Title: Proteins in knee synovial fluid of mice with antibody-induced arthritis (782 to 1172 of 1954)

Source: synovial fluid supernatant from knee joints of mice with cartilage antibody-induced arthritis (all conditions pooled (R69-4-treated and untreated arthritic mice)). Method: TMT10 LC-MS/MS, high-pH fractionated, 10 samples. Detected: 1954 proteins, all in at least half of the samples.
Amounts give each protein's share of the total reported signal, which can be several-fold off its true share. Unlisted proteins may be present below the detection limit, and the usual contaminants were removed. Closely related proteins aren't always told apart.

Angiogenin (Ang) [P21570]: 0.017%; Apolipoprotein A-V (Apoa5) [Q8C7G5]: 0.017%; Aspartyl aminopeptidase (Dnpep) [Q9Z2W0]: 0.017%; Unconventional myosin-Ig (Myo1g) [Q5SUA5]: 0.017%; Multifunctional protein CAD (Cad) [B2RQC6]: 0.017%; Histone H1.2 (H1-2) [P15864]: 0.017%; Glycogenin-1 (Gyg1) [Q9R062]: 0.017%; Ataxin-10 (Atxn10) [P28658]: 0.017%; Neural cell adhesion molecule 1 (Ncam1) [P13595]: 0.017%; 26S proteasome regulatory subunit 10B (Psmc6) [P62334]: 0.017%; Cytosol aminopeptidase (Lap3) [Q9CPY7]: 0.017%; Ig kappa chain V-II region 7S34.1 (Igkv2-137) [P01630]: 0.017%; Golgi-associated plant pathogenesis-related protein 1 (Glipr2) [Q9CYL5]: 0.017%.
Signal transducer and activator of transcription 3 (Stat3) [P42227]: 0.017%; Cholinesterase (Bche) [Q03311]: 0.017%; Trifunctional purine biosynthetic protein adenosine-3 (Gart) [Q64737]: 0.017%; 26S proteasome regulatory subunit 8 (Psmc5) [P62196]: 0.017%; Calponin-2 (Cnn2) [Q08093]: 0.017%; Prolyl endopeptidase FAP (Fap) [P97321]: 0.017%; V-type proton ATPase subunit E 1 (Atp6v1e1) [P50518]: 0.017%; Hsc70-interacting protein (St13) [Q99L47]: 0.017%; Acyl-protein thioesterase 1 (Lypla1) [P97823]: 0.017%; Major vault protein (Mvp) [Q9EQK5]: 0.017%; Proteasome subunit beta type-6 (Psmb6) [Q60692]: 0.017%; Lymphocyte antigen 6C2 (Ly6c2) [P0CW03]: 0.017%; Large ribosomal subunit protein uL13 (Rpl13a) [P19253]: 0.017%.
Ubiquitin-conjugating enzyme E2 D3 (Ube2d3) [P61079]: 0.017%; Protein Niban 2 (Niban2) [Q8R1F1]: 0.017%; IgM heavy chain VDJ region (Ighv14-4) [A0A075B5S3]: 0.017%; Tropomyosin alpha-4 chain (Tpm4) [Q6IRU2]: 0.017%; S-phase kinase-associated protein 1 (Skp1) [Q9WTX5]: 0.017%; Four and a half LIM domains protein 1 (Fhl1) [P97447]: 0.017%; Fibrinogen-like protein 1 (Fgl1) [Q71KU9]: 0.017%; Ras-related protein Rab-44 (Rab44) [Q8CB87]: 0.017%; Apolipoprotein C-IV (Apoc4) [Q61268]: 0.017%; Vacuolar protein sorting-associated protein 4B (Vps4b/Vps4a) [P46467]: 0.017%; Small ribosomal subunit protein eS12 (Rps12) [P63323]: 0.017%; Stefin-2 (Stfa2) [P35174]: 0.017%; Peptidase inhibitor 16 (Pi16) [Q9ET66]: 0.016%.
Catalase (Cat) [P24270]: 0.016%; V-type proton ATPase subunit H (Atp6v1h) [Q8BVE3]: 0.016%; Ig kappa chain V-VI region J539 (P01679): 0.016%; Copper transport protein ATOX1 (Atox1) [O08997]: 0.016%; Eukaryotic translation initiation factor 2 subunit 3, X-linked (Eif2s3x/Eif2s3y) [Q9Z0N1]: 0.016%; IgM heavy chain VDJ region (A0A075B5R7): 0.016%; ADP-ribosylation factor 4 (Arf4) [P61750]: 0.016%; Exportin-2 (Cse1l) [Q9ERK4]: 0.016%; Microtubule-associated protein 4 (Map4) [P27546]: 0.016%; Anti-myosin immunoglobulin light chain variable region (Igkv3-1) [A0A075B5P1]: 0.016%; Creatine kinase B-type (Ckb) [Q04447]: 0.016%; Ras-related protein Rab-1A (Rab1a) [P62821]: 0.016%; Septin-7 (Septin7) [O55131]: 0.016%.
Leukosialin (Spn) [P15702]: 0.016%; Large ribosomal subunit protein uL5 (Rpl11) [Q9CXW4]: 0.016%; Large ribosomal subunit protein eL15 (Rpl15) [Q9CZM2]: 0.016%; Arginine--tRNA ligase, cytoplasmic (Rars1) [Q9D0I9]: 0.016%; Pleckstrin (Plek) [Q9JHK5]: 0.016%; Large ribosomal subunit protein eL28 (Rpl28) [P41105]: 0.016%; Electron transfer flavoprotein subunit alpha, mitochondrial (Etfa) [Q99LC5]: 0.016%; Pre-mRNA-processing factor 19 (Prpf19) [Q99KP6]: 0.016%; Sterol carrier protein 2 (Scp2) [P32020]: 0.016%; MOB kinase activator 1A (Mob1a/Mob1b) [Q921Y0]: 0.016%; Platelet-activating factor acetylhydrolase IB subunit beta (Pafah1b1) [P63005]: 0.016%; Immunoglobulin heavy variable 5-16 (Ighv5-16) [A0A075B5R0]: 0.016%; Glucosamine-6-phosphate deaminase 1 (Gnpda1) [O88958]: 0.016%.
Argininosuccinate synthase (Ass1) [P16460]: 0.016%; Alanine--tRNA ligase, cytoplasmic (Aars1) [Q8BGQ7]: 0.016%; Histone H3.3 (H3-3a/H3-5) [P84244]: 0.015%; Fibromodulin (Fmod) [P50608]: 0.015%; Protein kinase C and casein kinase substrate in neurons protein 2 (Pacsin2) [Q9WVE8]: 0.015%; Complement C2 (C2) [P21180]: 0.015%; Scaffold protein ILK (Ilk) [O55222]: 0.015%; Solute carrier family 25 member 3 (Slc25a3) [Q8VEM8]: 0.015%; Ubiquitin-like modifier-activating enzyme ATG7 (Atg7) [Q9D906]: 0.015%; Small ubiquitin-related modifier 2 (Sumo2/Sumo3) [P61957]: 0.015%; Sarcoplasmic/endoplasmic reticulum calcium ATPase 3 (Atp2a3) [Q64518]: 0.015%; Obg-like ATPase 1 (Ola1) [Q9CZ30]: 0.015%; Sorbitol dehydrogenase (Sord) [Q64442]: 0.015%.
SH3 domain-binding glutamic acid-rich-like protein 3 (Sh3bgrl3) [Q91VW3]: 0.015%; Protein transport protein Sec31A (Sec31a) [Q3UPL0]: 0.015%; SPARC (Sparc) [P07214]: 0.015%; Eukaryotic translation initiation factor 3 subunit A (Eif3a) [P23116]: 0.015%; Procollagen C-endopeptidase enhancer 1 (Pcolce) [Q61398]: 0.015%; Ubiquitin carboxyl-terminal hydrolase 14 (Usp14) [Q9JMA1]: 0.015%; Mannose-1-phosphate guanylyltransferase catalytic subunit beta (Gmppb) [Q8BTZ7]: 0.015%; AP-2 complex subunit mu (Ap2m1) [P84091]: 0.015%; Lysosome-associated membrane glycoprotein 2 (Lamp2) [P17047]: 0.015%; fMet-Leu-Phe receptor (Fpr1) [P33766]: 0.015%; Pleckstrin homology domain-containing family O member 2 (Plekho2) [Q8K124]: 0.015%; Xaa-Pro dipeptidase (Pepd) [Q11136]: 0.015%; Cytoskeleton-associated protein 4 (Ckap4) [Q8BMK4]: 0.015%.
IgA heavy chain variable region (K7THF9): 0.015%; Lactoylglutathione lyase (Glo1) [Q9CPU0]: 0.015%; 26S proteasome non-ATPase regulatory subunit 12 (Psmd12) [Q9D8W5]: 0.015%; Small ribosomal subunit protein uS8 (Rps15a) [P62245]: 0.015%; Immunoglobulin kappa chain variable 8-27 (Igkv8-27) [A0A075B5N4]: 0.015%; Transcription intermediary factor 1-beta (Trim28) [Q62318]: 0.015%; Mitogen-activated protein kinase 1 (Mapk1) [P63085]: 0.014%; Large ribosomal subunit protein uL6 (Rpl9) [P51410]: 0.014%; V-type immunoglobulin domain-containing suppressor of T-cell activation (Vsir) [Q9D659]: 0.014%; Eukaryotic translation initiation factor 2 subunit 2 (Eif2s2) [Q99L45]: 0.014%; ATP-dependent RNA helicase A (Dhx9) [O70133]: 0.014%; SPARC-like protein 1 (Sparcl1) [P70663]: 0.014%; Inosine-5'-monophosphate dehydrogenase 2 (Impdh2) [P24547]: 0.014%.
RNA-binding protein FUS (Fus) [P56959]: 0.014%; Adenosine kinase (Adk) [P55264]: 0.014%; Ras-related protein Rab-35 (Rab35) [Q6PHN9]: 0.014%; Gamma-adducin (Add3) [Q9QYB5]: 0.014%; Small ribosomal subunit protein uS13 (Rps18) [P62270]: 0.014%; Acylamino-acid-releasing enzyme (Apeh) [Q8R146]: 0.014%; Tyrosine-protein kinase CSK (Csk) [P41241]: 0.014%; Glycerol-3-phosphate dehydrogenase 1-like protein (Gpd1l) [Q3ULJ0]: 0.014%; Microtubule-associated protein RP/EB family member 1 (Mapre1) [Q61166]: 0.014%; Eukaryotic translation initiation factor 3 subunit H (Eif3h) [Q91WK2]: 0.014%; CapZ-interacting protein (Rcsd1) [Q3UZA1]: 0.014%; Phosphatidylinositol 3,4,5-trisphosphate 5-phosphatase 1 (Inpp5d) [Q9ES52]: 0.014%; 26S proteasome non-ATPase regulatory subunit 4 (Psmd4) [O35226]: 0.014%.
CTP synthase 1 (Ctps1) [P70698]: 0.014%; Small ribosomal subunit protein uS7 (Rps5) [P97461]: 0.014%; Ig kappa chain V-VI region NQ5-78.2.6 (P04944): 0.014%; Heterogeneous nuclear ribonucleoprotein L (Hnrnpl) [Q8R081]: 0.014%; V-type proton ATPase subunit d 1 (Atp6v0d1) [P51863]: 0.014%; Sodium/potassium-transporting ATPase subunit beta-3 (Atp1b3) [P97370]: 0.014%; Ras-related protein Rab-10 (Rab10) [P61027]: 0.014%; Small ribosomal subunit protein uS11 (Rps14) [P62264]: 0.014%; Immunoglobulin kappa variable 5-39 (Igkv5-39) [A0A075B5M7]: 0.014%; Large ribosomal subunit protein eL33 (Rpl35a) [O55142]: 0.014%; Protein phosphatase 1 regulatory subunit 7 (Ppp1r7) [Q3UM45]: 0.014%; Large ribosomal subunit protein uL18 (Rpl5) [P47962]: 0.014%; Beta-hexosaminidase subunit alpha (Hexa) [P29416]: 0.014%.
Immunoglobulin kappa variable 8-28 (Igkv8-28) [A0A075B5N3]: 0.014%; Immunoglobulin heavy variable 4-1 (Ighv4-1) [A0A075B5R5]: 0.014%; Serine/threonine-protein kinase VRK1 (Vrk1) [Q80X41]: 0.013%; Large ribosomal subunit protein P1 (Rplp1) [P47955]: 0.013%; Protein XRP2 (Rp2) [Q9EPK2]: 0.013%; EMILIN-2 (Emilin2) [Q8K482]: 0.013%; 1,4-alpha-glucan-branching enzyme (Gbe1) [Q9D6Y9]: 0.013%; Glucosidase 2 subunit beta (Prkcsh) [O08795]: 0.013%; Eukaryotic translation initiation factor 2 subunit 1 (Eif2s1) [Q6ZWX6]: 0.013%; Large ribosomal subunit protein uL22 (Rpl17) [Q9CPR4]: 0.013%; Phospholipid hydroperoxide glutathione peroxidase GPX4 (Gpx4) [O70325]: 0.013%; Myoglobin (Mb) [P04247]: 0.013%; Large ribosomal subunit protein eL13 (Rpl13) [P47963]: 0.013%.
Apolipoprotein F (Apof) [Q91V80]: 0.013%; Transcription factor PU.1 (Spi1) [P17433]: 0.013%; 26S proteasome non-ATPase regulatory subunit 8 (Psmd8) [Q9CX56]: 0.013%; Eukaryotic translation initiation factor 3 subunit B (Eif3b) [Q8JZQ9]: 0.013%; Fermitin family homolog 2 (Fermt2) [Q8CIB5]: 0.013%; C-C motif chemokine 9 (Ccl9) [P51670]: 0.013%; 26S proteasome regulatory subunit 6B (Psmc4) [P54775]: 0.013%; High mobility group protein HMG-I/HMG-Y (Hmga1) [P17095]: 0.013%; L-lactate dehydrogenase B chain (Ldhb) [P16125]: 0.013%; Large ribosomal subunit protein uL16 (Rpl10/Rpl10l) [Q6ZWV3]: 0.013%; Anti-VIPase light chain variable region (Igkv4-57) [A0A0A6YYE7]: 0.013%; Immunoglobulin kappa chain variable 6-17 (Igkv6-17) [P01633]: 0.013%; Bifunctional phosphoribosylaminoimidazole carboxylase/phosphoribosylaminoimidazole succinocarboxamide synthetase (Paics) [Q9DCL9]: 0.013%.
Intercellular adhesion molecule 1 (Icam1) [P13597]: 0.013%; Spermidine synthase (Srm) [Q64674]: 0.013%; Tubulin alpha-4A chain (Tuba4a) [P68368]: 0.013%; Immunoglobulin kappa variable 4-53 (Igkv4-53) [A0A075B677]: 0.013%; Carbonyl reductase [NADPH] 1 (Cbr1) [P48758]: 0.013%; Heterogeneous nuclear ribonucleoprotein A3 (Hnrnpa3) [Q8BG05]: 0.013%; Ribose-phosphate pyrophosphokinase 1 (Prps1/Prps2) [Q9D7G0]: 0.013%; Bisphosphoglycerate mutase (Bpgm) [P15327]: 0.013%; Mitogen-activated protein kinase 14 (Mapk14) [P47811]: 0.013%; Ran GTPase-activating protein 1 (Rangap1) [P46061]: 0.013%; PDZ and LIM domain protein 5 (Pdlim5) [Q8CI51]: 0.013%; Rho GTPase-activating protein 17 (Arhgap17) [Q3UIA2]: 0.013%; Serine/threonine-protein kinase 4 (Stk4) [Q9JI11]: 0.013%.
Acidic leucine-rich nuclear phosphoprotein 32 family member E (Anp32e) [P97822]: 0.013%; Signal transducer and activator of transcription 1 (Stat1) [P42225]: 0.013%; Threonine--tRNA ligase 1, cytoplasmic (Tars1) [Q9D0R2]: 0.013%; Heterogeneous nuclear ribonucleoprotein H (Hnrnph1) [O35737]: 0.013%; Non-POU domain-containing octamer-binding protein (Nono) [Q99K48]: 0.013%; UDP-N-acetylhexosamine pyrophosphorylase-like protein 1 (Uap1l1) [Q3TW96]: 0.013%; Guanylate-binding protein 2 (Gbp2) [Q9Z0E6]: 0.013%; ATP-dependent RNA helicase DDX1 (Ddx1) [Q91VR5]: 0.013%; Sepiapterin reductase (Spr) [Q64105]: 0.013%; Secreted phosphoprotein 24 (Spp2) [Q8K1I3]: 0.013%; Murinoglobulin-2 (Mug2) [P28666]: 0.013%; Phosphoserine aminotransferase (Psat1) [Q99K85]: 0.013%; Stomatin (Stom) [P54116]: 0.013%.
Cystatin E/M (Cst6) [Q9D1B1]: 0.013%; 72 kDa type IV collagenase (Mmp2) [P33434]: 0.013%; Alcohol dehydrogenase 1 (Adh1) [P00329]: 0.013%; Coatomer subunit gamma-1 (Copg1) [Q9QZE5]: 0.013%; Rho GTPase-activating protein 25 (Arhgap25) [Q8BYW1]: 0.013%; Tropomyosin alpha-1 chain (Tpm1) [P58771]: 0.013%; Cytoplasmic dynein 1 intermediate chain 2 (Dync1i2) [O88487]: 0.013%; Large ribosomal subunit protein eL22 (Rpl22) [P67984]: 0.013%; Bifunctional glutamate/proline--tRNA ligase (Eprs1) [Q8CGC7]: 0.012%; Glutathione S-transferase Mu 2 (Gstm2) [P15626]: 0.012%; Gasdermin-D (Gsdmd) [Q9D8T2]: 0.012%; Reticulon-1 (Rtn1) [Q8K0T0]: 0.012%; Immunoglobulin kappa chain variable 8-24 (Igkv8-24) [A0A140T8P5]: 0.012%.
Serine/arginine-rich splicing factor 3 (Srsf3) [P84104]: 0.012%; Large ribosomal subunit protein eL32 (Rpl32) [P62911]: 0.012%; Immunoglobulin kappa chain variable 9-120 (Igkv9-120) [P01639]: 0.012%; ENSMUSG00000076577 protein (Igkv8-30) [Q52L64]: 0.012%; Ig kappa chain V-V region MOPC 21 (Igkv6-20) [P01634]: 0.012%; Staphylococcal nuclease domain-containing protein 1 (Snd1) [Q78PY7]: 0.012%; eIF5-mimic protein 2 (Bzw1) [Q9CQC6]: 0.012%; Perilipin-1 (Plin1) [Q8CGN5]: 0.012%; Myosin light chain 1/3, skeletal muscle isoform (Myl1) [P05977]: 0.012%; Bone marrow proteoglycan (Prg2) [Q61878]: 0.012%; Immunoglobulin kappa variable 17-127 (Igkv17-127) [A0A075B5J9]: 0.012%; V-type proton ATPase subunit a (Tcirg1) [Q9JL12]: 0.012%; Adenylosuccinate lyase (Adsl) [P54822]: 0.012%.
Eukaryotic translation initiation factor 4H (Eif4h) [Q9WUK2]: 0.012%; Di-N-acetylchitobiase (Ctbs) [Q8R242]: 0.012%; Serine protease MASP3 (3) [Q8CIR9]: 0.012%; Immunoglobulin kappa variable 6-15 (Igkv6-15) [A0A140T8M5]: 0.012%; Ig kappa chain V-IV region S107B (Igkv4-58) [P01680]: 0.012%; Chromobox protein homolog 3 (Cbx3) [P23198]: 0.012%; Valine--tRNA ligase (Vars1) [Q9Z1Q9]: 0.012%; Glycogen phosphorylase, brain form (Pygb) [Q8CI94]: 0.012%; Activated RNA polymerase II transcriptional coactivator p15 (Sub1) [P11031]: 0.012%; NSFL1 cofactor p47 (Nsfl1c) [Q9CZ44]: 0.012%; Ig kappa chain V-II region 26-10 (IgG1) [P01631]: 0.012%; Cytosolic 5'-nucleotidase 3A (Nt5c3a) [Q9D020]: 0.012%; Histone deacetylase complex subunit SAP18 (Sap18) [O55128]: 0.012%.
Synaptobrevin homolog YKT6 (Ykt6) [Q9CQW1]: 0.012%; SUMO-activating enzyme subunit 2 (Uba2) [Q9Z1F9]: 0.012%; Anti-colorectal carcinoma light chain (Q7TS98): 0.012%; Splicing factor U2AF 65 kDa subunit (U2af2) [P26369]: 0.012%; Grancalcin (Gca) [Q8VC88]: 0.012%; Heterogeneous nuclear ribonucleoprotein A0 (Hnrnpa0) [Q9CX86]: 0.012%; H-2 class I histocompatibility antigen, D-K alpha chain (H2-D1/H2-Q8) [P14426]: 0.012%; Cystatin domain-containing 4 (Cstdc4) [B2RV77]: 0.012%; Large ribosomal subunit protein eL18 (Rpl18) [P35980]: 0.012%; DnaJ homolog subfamily C member 8 (Dnajc8) [Q6NZB0]: 0.012%; 26S proteasome non-ATPase regulatory subunit 6 (Psmd6) [Q99JI4]: 0.012%; Protein phosphatase 1 regulatory subunit 12A (Ppp1r12a) [Q9DBR7]: 0.012%; Histone H2A.V (H2az2/H2az1) [Q3THW5]: 0.012%.
Cytoplasmic dynein 1 light intermediate chain 1 (Dync1li1) [Q8R1Q8]: 0.012%; Perilipin-4 (Plin4) [O88492]: 0.012%; Translocator protein (Tspo) [P50637]: 0.012%; Gamma-parvin (Parvg) [Q9ERD8]: 0.012%; Ectonucleoside triphosphate diphosphohydrolase 1 (Entpd1) [P55772]: 0.012%; Heat shock 70 kDa protein 1A (Hspa1a/Hspa1b) [Q61696]: 0.012%; Immunoglobulin kappa variable 6-14 (Igkv6-14) [A0A140T8P1]: 0.012%; Elongin-C (Eloc) [P83940]: 0.012%; Large ribosomal subunit protein uL14 (Rpl23) [P62830]: 0.012%; Ubiquitin-conjugating enzyme E2 variant 1 (Ube2v1/Ube2v2) [Q9CZY3]: 0.012%; Myc box-dependent-interacting protein 1 (Bin1) [O08539]: 0.012%; Tissue factor pathway inhibitor (Tfpi) [O54819]: 0.011%; Ig lambda-1 chain V regions MOPC 104E/RPC20/J558/S104 (P01724): 0.011%.
Ras suppressor protein 1 (Rsu1) [Q01730]: 0.011%; Histidine--tRNA ligase, cytoplasmic (Hars1) [Q61035]: 0.011%; Guanine nucleotide-binding protein G(I)/G(S)/G(T) subunit beta-1 (Gnb1) [P62874]: 0.011%; Gamma-glutamyl hydrolase (Ggh) [Q9Z0L8]: 0.011%; Protein phosphatase 3 catalytic subunit alpha (Ppp3ca/Ppp3cb) [P63328]: 0.011%; Lamina-associated polypeptide 2, isoforms beta/delta/epsilon/gamma (Tmpo) [Q61029]: 0.011%; Phosphatidylinositol 4-phosphate 3-kinase C2 domain-containing subunit alpha (Pik3c2a) [Q61194]: 0.011%; Poly(rC)-binding protein 2 (Pcbp2) [Q61990]: 0.011%; Embigin (Emb) [P21995]: 0.011%; Alpha-soluble NSF attachment protein (Napa) [Q9DB05]: 0.011%; Ribosyldihydronicotinamide dehydrogenase [quinone] (Nqo2) [Q9JI75]: 0.011%; IgM heavy chain VDJ region (A0A0A6YXA5): 0.011%; Glia-derived nexin (Serpine2) [Q07235]: 0.011%.
Inositol polyphosphate 1-phosphatase (Inpp1) [P49442]: 0.011%; Vesicle-associated membrane protein 8 (Vamp8) [O70404]: 0.011%; Nascent polypeptide-associated complex subunit alpha (Naca) [Q60817]: 0.011%; Tubulin beta-2A chain (Tubb2a/Tubb2b) [Q7TMM9]: 0.011%; Tissue alpha-L-fucosidase (Fuca1) [Q99LJ1]: 0.011%; Prefoldin subunit 2 (Pfdn2) [O70591]: 0.011%; Long-chain-fatty-acid--CoA ligase 1 (Acsl1) [P41216]: 0.011%; Eukaryotic peptide chain release factor subunit 1 (Etf1) [Q8BWY3]: 0.011%; Gamma-aminobutyric acid receptor-associated protein (Gabarap/Gabarapl1/Gabarapl2) [Q9DCD6]: 0.011%; Y-box-binding protein 1 (Ybx1) [P62960]: 0.011%; Guanine nucleotide-binding protein G(i) subunit alpha-3 (Gnai3) [Q9DC51]: 0.011%; Small ribosomal subunit protein eS10 (Rps10) [P63325]: 0.011%; Serine-threonine kinase receptor-associated protein (Strap) [Q9Z1Z2]: 0.011%.
Proteasome subunit beta type-10 (Psmb10) [O35955]: 0.011%; Aldose reductase-related protein 2 (Akr1b8) [P45377]: 0.011%; Large ribosomal subunit protein uL24 (Rpl26) [P61255]: 0.011%; Glutathione S-transferase theta-1 (Gstt1) [Q64471]: 0.011%; Interleukin-1 receptor type 2 (Il1r2) [P27931]: 0.011%; Voltage-gated hydrogen channel 1 (Hvcn1) [Q3U2S8]: 0.011%; Immunoglobulin heavy variable 10-1 (Ighv10-1) [A0A0B4J1J6]: 0.011%; Receptor expression-enhancing protein 5 (Reep5) [Q60870]: 0.011%; Cell adhesion molecule CEACAM1 (Ceacam1/Ceacam2) [P31809]: 0.011%; Ig heavy chain V region 102 (IGHVDJ) [P01750]: 0.011%; Unconventional myosin-Ic (Myo1c) [Q9WTI7]: 0.011%; SERPINE1 mRNA-binding protein 1 (Serbp1) [Q9CY58]: 0.011%; AP-1 complex subunit gamma-1 (Ap1g1) [P22892]: 0.011%.
U1 small nuclear ribonucleoprotein A (Snrpa) [Q62189]: 0.011%; Docking protein 3 (Dok3) [Q9QZK7]: 0.011%; Copine-2 (Cpne2) [P59108]: 0.011%; Thioredoxin domain-containing protein 17 (Txndc17) [Q9CQM5]: 0.011%; Synaptosomal-associated protein 23 (Snap23) [O09044]: 0.011%; LIM and senescent cell antigen-like-containing domain protein 1 (Lims1) [Q99JW4]: 0.011%; Acidic mammalian chitinase (Chia) [Q91XA9]: 0.011%; Disabled homolog 2 (Dab2) [P98078]: 0.011%; D-dopachrome decarboxylase (Ddt) [O35215]: 0.011%; Adapter Sh3bgrl (Sh3bgrl) [Q9JJU8]: 0.011%; Large ribosomal subunit protein uL29 (Rpl35) [Q6ZWV7]: 0.011%; Proteasome subunit beta type-9 (Psmb9) [P28076]: 0.011%; Guanine nucleotide-binding protein subunit alpha-13 (Gna13) [P27601]: 0.011%.
Dolichyl-diphosphooligosaccharide--protein glycosyltransferase subunit 1 (Rpn1) [Q91YQ5]: 0.011%; AMP deaminase 3 (Ampd3) [O08739]: 0.011%; Protein BRICK1 (Brk1) [Q91VR8]: 0.01%; ERO1-like protein alpha (Ero1a) [Q8R180]: 0.01%; Ig-like domain-containing protein (Q5XFY8): 0.01%; Bone morphogenetic protein 1 (Bmp1) [P98063]: 0.01%; Mimecan (Ogn) [Q62000]: 0.01%; m7GpppX diphosphatase (Dcps) [Q9DAR7]: 0.01%; Cathepsin S (Ctss) [O70370]: 0.01%; GDP-L-fucose synthase (Gfus) [P23591]: 0.01%; Inositol-3-phosphate synthase 1 (Isyna1) [Q9JHU9]: 0.01%; SUMO-conjugating enzyme UBC9 (Ube2i) [P63280]: 0.01%; Eukaryotic translation initiation factor 3 subunit L (Eif3l) [Q8QZY1]: 0.01%.
Eukaryotic peptide chain release factor GTP-binding subunit ERF3A (Gspt1) [Q8R050]: 0.01%; Lysosome-associated membrane glycoprotein 1 (Lamp1) [P11438]: 0.01%; Amino acid transporter heavy chain SLC3A2 (Slc3a2) [P10852]: 0.01%; ADP-ribosyl cyclase/cyclic ADP-ribose hydrolase 2 (Bst1) [Q64277]: 0.01%; Peptidyl-prolyl cis-trans isomerase FKBP5 (Fkbp5) [Q64378]: 0.01%; 26S proteasome non-ATPase regulatory subunit 14 (Psmd14) [O35593]: 0.01%; Anti-CEA 79 single chain Fv (Q921A6): 0.01%; Ighg protein (Ighg) [Q91Z05]: 0.01%; Nucleosome assembly protein 1-like 4 (Nap1l4) [Q78ZA7]: 0.01%; Amyloid-beta precursor protein (App) [P12023]: 0.01%; Cytosolic acyl coenzyme A thioester hydrolase (Acot7) [Q91V12]: 0.01%; Immunoglobulin heavy variable 9-4 (Ighv9-4) [A0A075B5S9]: 0.01%; Collagen alpha-1(VI) chain (Col6a1) [Q04857]: 0.01%.
Electron transfer flavoprotein subunit beta (Etfb) [Q9DCW4]: 0.01%; Calcyclin-binding protein (Cacybp) [Q9CXW3]: 0.01%; Insulin-like growth factor-binding protein 3 (Igfbp3) [P47878]: 0.01%; Immunglobulin light chain variable region (Igkv16-104) [A0A0B4J1I1]: 0.01%; Transmembrane emp24 domain-containing protein 10 (Tmed10) [Q9D1D4]: 0.0099%; Alpha-1-antitrypsin 1-3 (Serpina1c) [A0A0R4J0X5]: 0.0099%; 26S proteasome non-ATPase regulatory subunit 7 (Psmd7) [P26516]: 0.0099%; Tyrosine-protein phosphatase non-receptor type substrate 1 (Sirpa) [P97797]: 0.0099%; Synaptophysin-like protein 1 (Sypl1) [O09117]: 0.0099%; Nardilysin (Nrdc) [Q8BHG1]: 0.0099%; WAS/WASL-interacting protein family member 1 (Wipf1) [Q8K1I7]: 0.0099%; Pancreatic alpha-amylase 2a5 (Amy2a5) [P00688]: 0.0099%; DnaJ homolog subfamily A member 2 (Dnaja2) [Q9QYJ0]: 0.0099%.
ATPase GET3 (Get3) [O54984]: 0.0098%; Thioredoxin-like protein 1 (Txnl1) [Q8CDN6]: 0.0098%; Proteasome subunit beta type-4 (Psmb4) [P99026]: 0.0098%; 5'(3')-deoxyribonucleotidase, cytosolic type (Nt5c) [Q9JM14]: 0.0098%; C-C chemokine receptor type 1 (Ccr1) [P51675]: 0.0098%; Argininosuccinate lyase (Asl) [Q91YI0]: 0.0098%; Lymphatic vessel endothelial hyaluronic acid receptor 1 (Lyve1) [Q8BHC0]: 0.0097%; Calcineurin subunit B type 1 (Ppp3r1) [Q63810]: 0.0097%; Protein CDV3 (Cdv3) [Q4VAA2]: 0.0097%; Calcium-binding protein 39 (Cab39) [Q06138]: 0.0097%; Rho guanine nucleotide exchange factor 6 (Arhgef6) [Q8K4I3]: 0.0097%; MAP kinase-activated protein kinase 2 (Mapkapk2) [P49138]: 0.0097%; Nidogen-1 (Nid1) [P10493]: 0.0097%.
Cytoplasmic FMR1-interacting protein 1 (Cyfip1) [Q7TMB8]: 0.0097%; Eukaryotic translation initiation factor 4E (Eif4e) [P63073]: 0.0096%; A-kinase anchor protein 13 (Akap13) [E9Q394]: 0.0096%; Endoplasmic reticulum resident protein 29 (Erp29) [P57759]: 0.0096%; Enoyl-CoA hydratase, mitochondrial (Echs1) [Q8BH95]: 0.0096%; Aconitate hydratase, mitochondrial (Aco2) [Q99KI0]: 0.0095%; [F-actin]-monooxygenase MICAL1 (Mical1) [Q8VDP3]: 0.0095%; Fibrillin-1 (Fbn1) [Q61554]: 0.0095%; V-type proton ATPase subunit C 1 (Atp6v1c1) [Q9Z1G3]: 0.0095%; CCHC-type zinc finger nucleic acid binding protein (Cnbp) [P53996]: 0.0094%; Phosphatidylinositol-binding clathrin assembly protein (Picalm) [Q7M6Y3]: 0.0094%; Cysteine-rich secretory protein LCCL domain-containing 2 (Crispld2) [Q8BZQ2]: 0.0094%; Glycerol-3-phosphate phosphatase (Pgp) [Q8CHP8]: 0.0094%.
Mitogen-activated protein kinase 3 (Mapk3) [Q63844]: 0.0093%; Thioredoxin domain-containing protein 5 (Txndc5) [Q91W90]: 0.0093%; IRG-type G domain-containing protein (Ifi47) [Q3U0K0]: 0.0093%; Small ribosomal subunit protein eS24 (Rps24) [P62849]: 0.0093%; 10 kDa heat shock protein, mitochondrial (Hspe1) [Q64433]: 0.0093%; Eukaryotic translation initiation factor 3 subunit K (Eif3k) [Q9DBZ5]: 0.0093%; Nuclear migration protein nudC (Nudc) [O35685]: 0.0092%; Large ribosomal subunit protein eL14 (Rpl14) [Q9CR57]: 0.0092%; Glutaredoxin-1 (Glrx) [Q9QUH0]: 0.0092%; Ras-related protein Rab-8A (Rab8a) [P55258]: 0.0092%; Unconventional myosin-IXb (Myo9b) [Q9QY06]: 0.0092%; Brain acid soluble protein 1 (Basp1) [Q91XV3]: 0.0092%; Phosphoacetylglucosamine mutase (Pgm3) [Q9CYR6]: 0.0092%.
Polymeric immunoglobulin receptor (Pigr) [O70570]: 0.0092%; Ras-related protein Rab-27A (Rab27a) [Q9ERI2]: 0.0091%; Large ribosomal subunit protein uL2 (Rpl8) [P62918]: 0.0091%; Septin-11 (Septin11) [Q8C1B7]: 0.0091%; RIKEN cDNA 8030474K03 gene (8030474K03Rik) [F6R3T1]: 0.0091%; GTPase KRas (Kras) [P32883]: 0.0091%; Leucine-rich repeat-containing protein 59 (Lrrc59) [Q922Q8]: 0.0091%; Target of Myb1 membrane trafficking protein (Tom1/Tom1l2) [O88746]: 0.009%; Calumenin (Calu) [Q6XLQ8]: 0.009%; Large ribosomal subunit protein eL27 (Rpl27) [P61358]: 0.009%; Metastasis-associated protein MTA2 (Mta2) [Q9R190]: 0.009%; Carboxylesterase 3A (Ces3a/Ces3b) [Q63880]: 0.009%; Peptidyl-prolyl cis-trans isomerase FKBP1A (Fkbp1a) [P26883]: 0.009%.
EH domain-containing protein 4 (Ehd4) [Q9EQP2]: 0.009%.